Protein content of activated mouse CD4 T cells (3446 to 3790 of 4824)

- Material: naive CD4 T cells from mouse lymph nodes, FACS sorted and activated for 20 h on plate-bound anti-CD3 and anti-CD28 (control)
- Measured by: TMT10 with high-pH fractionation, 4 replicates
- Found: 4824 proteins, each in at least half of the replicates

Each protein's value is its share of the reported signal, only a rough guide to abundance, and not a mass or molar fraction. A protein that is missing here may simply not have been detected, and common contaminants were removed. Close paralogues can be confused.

- Traf3 (TNF receptor-associated factor 3): 58 ppm
- Dohh (Deoxyhypusine hydroxylase): 58 ppm
- Smarcal1 (SWI/SNF-related matrix-associated actin-dependent regulator of chromatin subfamily A-like protein 1): 58 ppm
- Plekha2 (Pleckstrin homology domain-containing family A member 2): 58 ppm
- Nol11 (Nucleolar protein 11): 57 ppm
- Ppa2 (Inorganic pyrophosphatase 2, mitochondrial): 57 ppm
- Rab5b (Ras-related protein Rab-5B): 57 ppm
- Rnf170 (E3 ubiquitin-protein ligase RNF170): 57 ppm
- Dmxl1 (DmX-like protein 1): 57 ppm
- Trim11 (E3 ubiquitin-protein ligase TRIM11): 57 ppm
- Bola2 (BolA-like protein 2): 57 ppm
- Blvrb (Flavin reductase (NADPH)): 57 ppm
- Glipr2 (Golgi-associated plant pathogenesis-related protein 1): 57 ppm
- Cd3g (T-cell surface glycoprotein CD3 gamma chain): 57 ppm
- Stard4 (StAR-related lipid transfer protein 4): 57 ppm
- Zhx1 (Zinc fingers and homeoboxes protein 1): 57 ppm
- Mtif3 (Translation initiation factor IF-3, mitochondrial): 57 ppm
- Stx16 (Syntaxin-16): 57 ppm
- Usf1 (Upstream stimulatory factor 1): 57 ppm
- Timm17b (Mitochondrial import inner membrane translocase subunit Tim17-B): 57 ppm
- Scaf1 (Splicing factor, arginine/serine-rich 19): 57 ppm
- Btbd1 (BTB/POZ domain-containing protein 1): 57 ppm
- DSCC1 (Sister chromatid cohesion protein DCC1): 56 ppm
- Ccdc93 (Coiled-coil domain-containing protein 93): 56 ppm
- Xpnpep3 (Xaa-Pro aminopeptidase 3): 56 ppm
- Dop1b (Protein DOP1B): 56 ppm
- Plcb2 (1-phosphatidylinositol 4,5-bisphosphate phosphodiesterase beta-2): 56 ppm
- Nsrp1 (Nuclear speckle splicing regulatory protein 1): 56 ppm
- Cytip (Cytohesin-interacting protein): 56 ppm
- Yrdc (Threonylcarbamoyl-AMP synthase): 56 ppm
- Runx3 (Runt-related transcription factor 3): 56 ppm
- Gnpda1 (Glucosamine-6-phosphate deaminase 1): 56 ppm
- Tab1 (TGF-beta-activated kinase 1 and MAP3K7-binding protein 1): 56 ppm
- Phf20l1 (PHD finger protein 20-like protein 1): 56 ppm
- Tle4/Tle1 (Transducin-like enhancer protein 4): 56 ppm
- Jmjd1c (Probable JmjC domain-containing histone demethylation protein 2C): 56 ppm
- Brat1 (Integrator complex assembly factor BRAT1): 56 ppm
- Whr1 (Winged helix repair factor 1): 56 ppm
- B3galt6 (Beta-1,3-galactosyltransferase 6): 56 ppm
- Prc1 (Protein regulator of cytokinesis 1): 56 ppm
- Erbin (Erbin): 56 ppm
- Pop7 (Ribonuclease P protein subunit p20): 56 ppm
- Hax1 (HCLS1-associated protein X-1): 56 ppm
- Gbe1 (1,4-alpha-glucan-branching enzyme): 56 ppm
- Alkbh8 (tRNA (carboxymethyluridine(34)-5-O)-methyltransferase ALKBH8): 56 ppm
- Oxa1l (Mitochondrial inner membrane protein OXA1L): 56 ppm
- Hps5 (BLOC-2 complex member HPS5): 56 ppm
- Cyb5r1 (NADH-cytochrome b5 reductase 1): 56 ppm
- Ap1s1 (AP-1 complex subunit sigma-1A): 56 ppm
- Ppcs (Phosphopantothenate--cysteine ligase): 55 ppm
- Adh1 (Alcohol dehydrogenase 1): 55 ppm
- Wdr44 (WD repeat-containing protein 44): 55 ppm
- Orc3 (Origin recognition complex subunit 3): 55 ppm
- Ube2e3/Ube2e1/Ube2e2 (Ubiquitin-conjugating enzyme E2 E3): 55 ppm
- Q922M7 (Ashwin): 55 ppm
- Bdp1 (Transcription factor TFIIIB component B'' homolog): 55 ppm
- Pitpnm2 (Membrane-associated phosphatidylinositol transfer protein 2): 55 ppm
- Spdl1 (Protein Spindly): 55 ppm
- Rad51ap1 (RAD51-associated protein 1): 55 ppm
- Tdg (G/T mismatch-specific thymine DNA glycosylase): 55 ppm
- Bet1l (BET1-like protein): 55 ppm
- Trappc3 (Trafficking protein particle complex subunit 3): 55 ppm
- Akap8l (A-kinase anchor protein 8-like): 55 ppm
- Galnt7 (N-acetylgalactosaminyltransferase 7): 55 ppm
- Csnk1g1 (Casein kinase I isoform gamma-1): 55 ppm
- Polr2m (DNA-directed RNA polymerase II subunit GRINL1A): 55 ppm
- Kdm6a (Lysine-specific demethylase 6A): 55 ppm
- Vwa5a (von Willebrand factor A domain-containing protein 5A): 55 ppm
- Ipo8 (Importin-8): 55 ppm
- Aff3 (AF4/FMR2 family member 3): 55 ppm
- Psmd10 (26S proteasome non-ATPase regulatory subunit 10): 55 ppm
- Plpbp (Pyridoxal phosphate homeostasis protein): 55 ppm
- Tk1 (Thymidine kinase, cytosolic): 55 ppm
- Arhgap27 (Rho GTPase-activating protein 27): 55 ppm
- Mrpl40 (Large ribosomal subunit protein mL40): 55 ppm
- Tsc22d4 (TSC22 domain family protein 4): 55 ppm
- Agpat4 (1-acyl-sn-glycerol-3-phosphate acyltransferase delta): 55 ppm
- Lrpap1 (Alpha-2-macroglobulin receptor-associated protein): 55 ppm
- Mrps18a (Large ribosomal subunit protein mL66): 54 ppm
- Arpc5l (Actin-related protein 2/3 complex subunit 5-like protein): 54 ppm
- Trim25 (E3 ubiquitin/ISG15 ligase TRIM25): 54 ppm
- Ube2z (Ubiquitin-conjugating enzyme E2 Z): 54 ppm
- Tmem63a (Mechanosensitive cation channel TMEM63A): 54 ppm
- Cgas (Cyclic GMP-AMP synthase): 54 ppm
- Q80WR5 (UPF0688 protein C1orf174 homolog): 54 ppm
- Cox11 (Cytochrome c oxidase assembly protein COX11, mitochondrial): 54 ppm
- Vamp3/Vamp1 (Vesicle-associated membrane protein 3): 54 ppm
- Smad4 (Mothers against decapentaplegic homolog 4): 54 ppm
- Lrrc8a (Volume-regulated anion channel subunit LRRC8A): 54 ppm
- Sugp2 (SURP and G-patch domain-containing protein 2): 54 ppm
- Ate1 (Arginyl-tRNA--protein transferase 1): 54 ppm
- Ccnk (Cyclin-K): 54 ppm
- Pbx2 (Pre-B-cell leukemia transcription factor 2): 54 ppm
- Ifit1 (Antiviral innate immune response effector IFIT1): 54 ppm
- Anks1a (Ankyrin repeat and SAM domain-containing protein 1A): 54 ppm
- Galnt10 (Polypeptide N-acetylgalactosaminyltransferase 10): 54 ppm
- Cd69 (Early activation antigen CD69): 54 ppm
- Zcchc8 (Zinc finger CCHC domain-containing protein 8): 54 ppm
- Srp9 (Signal recognition particle 9 kDa protein): 54 ppm
- Slc4a7 (Sodium bicarbonate cotransporter 3): 54 ppm
- Tagln2 (Transgelin-2): 54 ppm
- Klc2 (Kinesin light chain 2): 53 ppm
- Abhd16a (Phosphatidylserine lipase ABHD16A): 53 ppm
- Nufip2 (FMR1-interacting protein NUFIP2): 53 ppm
- Cant1 (Soluble calcium-activated nucleotidase 1): 53 ppm
- Aim2 (Interferon-inducible protein AIM2): 53 ppm
- Vps26c (Vacuolar protein sorting-associated protein 26C): 53 ppm
- Setd6 (N-lysine methyltransferase SETD6): 53 ppm
- Fxyd5 (FXYD domain-containing ion transport regulator 5): 53 ppm
- Pan2 (PAN2-PAN3 deadenylation complex catalytic subunit Pan2): 53 ppm
- Brap (BRCA1-associated protein): 53 ppm
- Trim12a (Tripartite motif-containing protein 12A): 53 ppm
- Trafd1 (TRAF-type zinc finger domain-containing protein 1): 53 ppm
- Rnf169 (E3 ubiquitin-protein ligase RNF169): 53 ppm
- Aagab (Alpha- and gamma-adaptin-binding protein p34): 53 ppm
- Myh10 (Myosin-10): 53 ppm
- Atxn2 (Ataxin-2): 53 ppm
- Samd9l (Sterile alpha motif domain-containing protein 9-like): 53 ppm
- Dcun1d5 (DCN1-like protein 5): 53 ppm
- Srrd (SRR1-like protein): 53 ppm
- Cip2a (Protein CIP2A): 53 ppm
- Ntmt1 (N-terminal Xaa-Pro-Lys N-methyltransferase 1): 53 ppm
- Sumo1 (Small ubiquitin-related modifier 1): 53 ppm
- Vps50 (Syndetin): 53 ppm
- Cux1 (Protein CASP): 53 ppm
- C1galt1 (Glycoprotein-N-acetylgalactosamine 3-beta-galactosyltransferase 1): 52 ppm
- Ssbp1 (Single-stranded DNA-binding protein, mitochondrial): 52 ppm
- Gimap6 (GTPase IMAP family member 6): 52 ppm
- Nab1 (NGFI-A-binding protein 1): 52 ppm
- Gnb1 (Guanine nucleotide-binding protein G(I)/G(S)/G(T) subunit beta-1): 52 ppm
- Dync1li2 (Cytoplasmic dynein 1 light intermediate chain 2): 52 ppm
- Snupn (Snurportin-1): 52 ppm
- Orc6 (Origin recognition complex subunit 6): 52 ppm
- Prpf18 (Pre-mRNA-splicing factor 18): 52 ppm
- Cd27 (CD27 antigen): 52 ppm
- Ttk (Dual specificity protein kinase TTK): 52 ppm
- Tnfaip3 (Tumor necrosis factor alpha-induced protein 3): 52 ppm
- Faap100 (Fanconi anemia core complex-associated protein 100): 52 ppm
- Kif18b (Kinesin-like protein KIF18B): 52 ppm
- Atf1 (Cyclic AMP-dependent transcription factor ATF-1): 52 ppm
- Akr1c13 (Aldo-keto reductase family 1 member C13): 52 ppm
- Clec16a (Protein CLEC16A): 52 ppm
- Tpx2 (Targeting protein for Xklp2): 52 ppm
- Nfkbie (NF-kappa-B inhibitor epsilon): 52 ppm
- Pptc7 (Protein phosphatase PTC7 homolog): 52 ppm
- Alg9 (Alpha-1,2-mannosyltransferase ALG9): 52 ppm
- Trim26 (Tripartite motif-containing protein 26): 52 ppm
- Stx12 (Syntaxin-12): 52 ppm
- Polg (DNA polymerase subunit gamma-1): 52 ppm
- Arl6ip4 (ADP-ribosylation factor-like protein 6-interacting protein 4): 52 ppm
- Srfbp1 (Serum response factor-binding protein 1): 52 ppm
- Mat2b (Methionine adenosyltransferase 2 subunit beta): 52 ppm
- Churc1 (Protein Churchill): 52 ppm
- Trappc11 (Trafficking protein particle complex subunit 11): 52 ppm
- Trabd (TraB domain-containing protein): 52 ppm
- Ogfod3 (2-oxoglutarate and iron-dependent oxygenase domain-containing protein 3): 52 ppm
- Smurf2 (E3 ubiquitin-protein ligase SMURF2): 52 ppm
- Ncaph (Condensin complex subunit 2): 52 ppm
- Slain1 (SLAIN motif-containing protein 1): 51 ppm
- Pten (Phosphatidylinositol 3,4,5-trisphosphate 3-phosphatase and dual-specificity protein phosphatase PTEN): 51 ppm
- Gtf3c2 (General transcription factor 3C polypeptide 2): 51 ppm
- Nelfb (Negative elongation factor B): 51 ppm
- Zfand1 (AN1-type zinc finger protein 1): 51 ppm
- Dus2 (tRNA-dihydrouridine(20) synthase [NAD(P)+]-like): 51 ppm
- Rab37 (Ras-related protein Rab-37): 51 ppm
- Taf1 (Transcription initiation factor TFIID subunit 1): 51 ppm
- Dpm3 (Dolichol-phosphate mannosyltransferase subunit 3): 51 ppm
- Ech1 (Delta(3,5)-Delta(2,4)-dienoyl-CoA isomerase, mitochondrial): 51 ppm
- Cox5a (Cytochrome c oxidase subunit 5A, mitochondrial): 51 ppm
- Tmco1 (Calcium load-activated calcium channel): 51 ppm
- Minpp1 (Multiple inositol polyphosphate phosphatase 1): 51 ppm
- Gcc1 (GRIP and coiled-coil domain-containing protein 1): 51 ppm
- Noc4l (Nucleolar complex protein 4 homolog): 51 ppm
- Angel2 (Protein angel homolog 2): 51 ppm
- Pex3 (Peroxisomal biogenesis factor 3): 51 ppm
- Rcn1 (Reticulocalbin-1): 51 ppm
- Zcchc2 (Zinc finger CCHC domain-containing protein 2): 51 ppm
- Kdsr (3-ketodihydrosphingosine reductase): 51 ppm
- Kat2a (Histone acetyltransferase KAT2A): 51 ppm
- Hdac1 (Histone deacetylase 1): 51 ppm
- Fancd2 (Fanconi anemia group D2 protein homolog): 50 ppm
- Rbm48 (RNA-binding protein 48): 50 ppm
- Dlg3 (Disks large homolog 3): 50 ppm
- Mtmr3 (Phosphatidylinositol-3,5-bisphosphate 3-phosphatase MTMR3): 50 ppm
- Ahdc1 (Transcription factor Gibbin): 50 ppm
- Tia1 (Cytotoxic granule associated RNA binding protein TIA1): 50 ppm
- Agfg2 (Arf-GAP domain and FG repeat-containing protein 2): 50 ppm
- Slc25a30 (Kidney mitochondrial carrier protein 1): 50 ppm
- Rab32/Rab29/Rab38 (Ras-related protein Rab-32): 50 ppm
- Pfkfb2 (6-phosphofructo-2-kinase/fructose-2,6-bisphosphatase 2): 50 ppm
- Cyhr1 (Cysteine and histidine-rich protein 1): 50 ppm
- Trappc9 (Trafficking protein particle complex subunit 9): 50 ppm
- Cpm (Carboxypeptidase M): 50 ppm
- Clasrp (CLK4-associating serine/arginine rich protein): 50 ppm
- Brd3 (Bromodomain-containing protein 3): 50 ppm
- Rprd1a (Regulation of nuclear pre-mRNA domain-containing protein 1A): 50 ppm
- Rpap2 (Putative RNA polymerase II subunit B1 CTD phosphatase Rpap2): 50 ppm
- Ptbp2 (Polypyrimidine tract-binding protein 2): 50 ppm
- Ddx59 (Probable ATP-dependent RNA helicase DDX59): 50 ppm
- Irak4 (Interleukin-1 receptor-associated kinase 4): 50 ppm
- Mrps15 (Small ribosomal subunit protein uS15m): 50 ppm
- Pgap1 (GPI inositol-deacylase): 50 ppm
- Coq5 (2-methoxy-6-polyprenyl-1,4-benzoquinol methylase, mitochondrial): 50 ppm
- Prune1 (Exopolyphosphatase PRUNE1): 50 ppm
- Ugp2 (UTP--glucose-1-phosphate uridylyltransferase): 50 ppm
- Cog8 (Conserved oligomeric Golgi complex subunit 8): 50 ppm
- Atf7ip (Activating transcription factor 7-interacting protein 1): 50 ppm
- Hypk (Huntingtin-interacting protein K): 50 ppm
- Vps25 (Vacuolar protein-sorting-associated protein 25): 50 ppm
- Derl2 (Derlin-2): 50 ppm
- Rnf14 (E3 ubiquitin-protein ligase RNF14): 50 ppm
- Zbtb33 (Transcriptional regulator Kaiso): 50 ppm
- Coq6 (Ubiquinone biosynthesis monooxygenase COQ6, mitochondrial): 49 ppm
- Gpn1 (GPN-loop GTPase 1): 49 ppm
- Sbno2 (Protein strawberry notch homolog 2): 49 ppm
- Fam91a1 (Protein FAM91A1): 49 ppm
- Hsd17b8 ((3R)-3-hydroxyacyl-CoA dehydrogenase): 49 ppm
- Vma22 (Vacuolar ATPase assembly protein VMA22): 49 ppm
- Notch2 (Neurogenic locus notch homolog protein 2): 49 ppm
- Clcn3 (H(+)/Cl(-) exchange transporter 3): 49 ppm
- Marf1 (Meiosis regulator and mRNA stability factor 1): 49 ppm
- Osbpl2 (Oxysterol-binding protein-related protein 2): 49 ppm
- Pphln1 (Periphilin-1): 49 ppm
- Tgfbr2 (TGF-beta receptor type-2): 49 ppm
- Ifrd1 (Interferon-related developmental regulator 1): 49 ppm
- Ngrn (Neugrin): 49 ppm
- Nadk2 (NAD kinase 2, mitochondrial): 49 ppm
- Dgat1 (Diacylglycerol O-acyltransferase 1): 49 ppm
- Iba57 (Iron-sulfur cluster assembly factor IBA57, mitochondrial): 49 ppm
- Cyb5r4 (Cytochrome b5 reductase 4): 49 ppm
- Ggt5 (Glutathione hydrolase 5 proenzyme): 49 ppm
- Cdca8 (Borealin): 49 ppm
- Dgcr8 (Microprocessor complex subunit DGCR8): 49 ppm
- Mettl3 (N(6)-adenosine-methyltransferase catalytic subunit METTL3): 49 ppm
- Stxbp5 (Syntaxin-binding protein 5): 49 ppm
- Map3k19 (Mitogen-activated protein kinase kinase kinase 19): 49 ppm
- Fars2 (Phenylalanine--tRNA ligase, mitochondrial): 49 ppm
- Stk11 (Serine/threonine-protein kinase STK11): 49 ppm
- Ppox (Protoporphyrinogen oxidase): 49 ppm
- Mettl14 (N(6)-adenosine-methyltransferase non-catalytic subunit METTL14): 49 ppm
- Rc3h1 (Roquin-1): 49 ppm
- Tigar (Fructose-2,6-bisphosphatase TIGAR): 49 ppm
- Slc5a3 (Sodium/myo-inositol cotransporter): 49 ppm
- Mrm2 (rRNA methyltransferase 2, mitochondrial): 49 ppm
- Cog2 (Conserved oligomeric Golgi complex subunit 2): 49 ppm
- Ccndbp1 (Cyclin-D1-binding protein 1): 49 ppm
- Arhgap11a (Rho GTPase-activating protein 11A): 49 ppm
- Chtf18 (Chromosome transmission fidelity protein 18 homolog): 49 ppm
- Sel1l (Protein sel-1 homolog 1): 49 ppm
- Sdf2l1 (Stromal cell-derived factor 2-like protein 1): 49 ppm
- Bpnt1 (3'(2'),5'-bisphosphate nucleotidase 1): 49 ppm
- Gon4l (GON-4-like protein): 49 ppm
- Bcl2l11 (Bcl-2-like protein 11): 48 ppm
- Iah1 (Isoamyl acetate-hydrolyzing esterase 1 homolog): 48 ppm
- Ermp1 (Endoplasmic reticulum metallopeptidase 1): 48 ppm
- Nln (Neurolysin, mitochondrial): 48 ppm
- P04214 (T-cell receptor beta chain V region E1): 48 ppm
- Slc16a10 (Monocarboxylate transporter 10): 48 ppm
- Fam133b (Protein FAM133B): 48 ppm
- Slc20a1 (Sodium-dependent phosphate transporter 1): 48 ppm
- Chuk (Inhibitor of nuclear factor kappa-B kinase subunit alpha): 48 ppm
- Pcgf6 (Polycomb group RING finger protein 6): 48 ppm
- Tmem201 (Transmembrane protein 201): 48 ppm
- Atp5pd (ATP synthase peripheral stalk subunit d, mitochondrial): 48 ppm
- Lrp6 (Low-density lipoprotein receptor-related protein 6): 48 ppm
- Mars2 (Methionine--tRNA ligase, mitochondrial): 48 ppm
- Tmem259 (Membralin): 48 ppm
- Med6 (Mediator of RNA polymerase II transcription subunit 6): 48 ppm
- Lrp10 (Low-density lipoprotein receptor-related protein 10): 48 ppm
- Cep55 (Centrosomal protein of 55 kDa): 48 ppm
- Gramd2b (GRAM domain-containing protein 2B): 48 ppm
- Scml4 (Sex comb on midleg-like protein 4): 48 ppm
- Vac14 (Protein VAC14 homolog): 48 ppm
- Vdac3 (Non-selective voltage-gated ion channel VDAC3): 48 ppm
- Gpalpp1 (GPALPP motifs-containing protein 1): 48 ppm
- Tnfrsf4 (Tumor necrosis factor receptor superfamily member 4): 48 ppm
- Nup58 (Nucleoporin p58/p45): 48 ppm
- Rassf5 (Ras association domain-containing protein 5): 48 ppm
- Slc7a1 (High affinity cationic amino acid transporter 1): 48 ppm
- Flcn (Folliculin): 48 ppm
- Rmc1 (Regulator of MON1-CCZ1 complex): 48 ppm
- Capn15 (Calpain-15): 47 ppm
- Smyd3 (Histone-lysine N-methyltransferase SMYD3): 47 ppm
- Ndor1 (NADPH-dependent diflavin oxidoreductase 1): 47 ppm
- Acad11 (Acyl-CoA dehydrogenase family member 11): 47 ppm
- Gfi1 (Zinc finger protein Gfi-1): 47 ppm
- Nelfcd (Negative elongation factor D): 47 ppm
- Kntc1 (Kinetochore-associated protein 1): 47 ppm
- Ctnna1/Ctnna2 (Catenin alpha-1): 47 ppm
- Arid5b (AT-rich interactive domain-containing protein 5B): 47 ppm
- Fbxl15 (F-box/LRR-repeat protein 15): 47 ppm
- Tmco4 (Transmembrane and coiled-coil domain-containing protein 4): 47 ppm
- Eogt (EGF domain-specific O-linked N-acetylglucosamine transferase): 47 ppm
- Shfl (Shiftless antiviral inhibitor of ribosomal frameshifting protein homolog): 47 ppm
- Hagh (Hydroxyacylglutathione hydrolase, mitochondrial): 47 ppm
- Tmlhe (Trimethyllysine dioxygenase, mitochondrial): 47 ppm
- Mief1 (Mitochondrial dynamics protein MID51): 47 ppm
- Acbd5 (Acyl-CoA-binding domain-containing protein 5): 47 ppm
- Dhrs4 (Dehydrogenase/reductase SDR family member 4): 47 ppm
- Mrpl47 (Large ribosomal subunit protein uL29m): 47 ppm
- Selplg (P-selectin glycoprotein ligand 1): 47 ppm
- Pdhx (Pyruvate dehydrogenase protein X component, mitochondrial): 47 ppm
- Gpr180 (Integral membrane protein GPR180): 47 ppm
- Ptcd1 (Pentatricopeptide repeat-containing protein 1, mitochondrial): 47 ppm
- Tbc1d10b (TBC1 domain family member 10B): 47 ppm
- Arrb1 (Beta-arrestin-1): 47 ppm
- Cep83 (Centrosomal protein of 83 kDa): 47 ppm
- Ess2 (Splicing factor ESS-2 homolog): 47 ppm
- Kiaa2013 (Uncharacterized protein KIAA2013): 47 ppm
- Gnptab (N-acetylglucosamine-1-phosphotransferase subunits alpha/beta): 47 ppm
- Spg11 (Spatacsin): 47 ppm
- Pnisr (Arginine/serine-rich protein PNISR): 47 ppm
- Slc25a46 (Mitochondrial outer membrane protein SLC25A46): 47 ppm
- Tesc (Calcineurin B homologous protein 3): 47 ppm
- Pikfyve (1-phosphatidylinositol 3-phosphate 5-kinase): 47 ppm
- Idi1 (Isopentenyl-diphosphate Delta-isomerase 1): 47 ppm
- Il6st (Interleukin-6 receptor subunit beta): 47 ppm
- Gramd1a (Protein Aster-A): 47 ppm
- Cfl1 (Cofilin-1): 47 ppm
- Ireb2 (Iron-responsive element-binding protein 2): 46 ppm
- Mrpl10 (Large ribosomal subunit protein uL10m): 46 ppm
- Kat5 (Histone acetyltransferase KAT5): 46 ppm
- Gpx4 (Phospholipid hydroperoxide glutathione peroxidase GPX4): 46 ppm
- Ncf4 (Neutrophil cytosol factor 4): 46 ppm
- Rtf2 (Replication termination factor 2): 46 ppm
- Yju2 (Splicing factor YJU2): 46 ppm
- Clp1 (Polyribonucleotide 5'-hydroxyl-kinase Clp1): 46 ppm
- Pars2 (Probable proline--tRNA ligase, mitochondrial): 46 ppm
- Tstd2 (Thiosulfate sulfurtransferase/rhodanese-like domain-containing protein 2): 46 ppm
- Pyroxd1 (Pyridine nucleotide-disulfide oxidoreductase domain-containing protein 1): 46 ppm
- Top3a (DNA topoisomerase 3-alpha): 46 ppm
- Sdr39u1 (Epimerase family protein SDR39U1): 46 ppm
- Kif4 (Chromosome-associated kinesin KIF4): 46 ppm
- Per1 (Period circadian protein homolog 1): 46 ppm
- Birc2 (Baculoviral IAP repeat-containing protein 2): 46 ppm
- Rad23a (UV excision repair protein RAD23 homolog A): 46 ppm
- Syne2 (Nesprin-2): 45 ppm
- Ntan1 (Protein N-terminal asparagine amidohydrolase): 45 ppm
- Glt8d1 (Glycosyltransferase 8 domain-containing protein 1): 45 ppm
- Snx4 (Sorting nexin-4): 45 ppm
- Mast2 (Microtubule-associated serine/threonine-protein kinase 2): 45 ppm
- Zfx (Zinc finger X-chromosomal protein): 45 ppm
- Mllt3 (Protein AF-9): 45 ppm
- Dpcd (Protein DPCD): 45 ppm
- Tonsl (Tonsoku-like protein): 45 ppm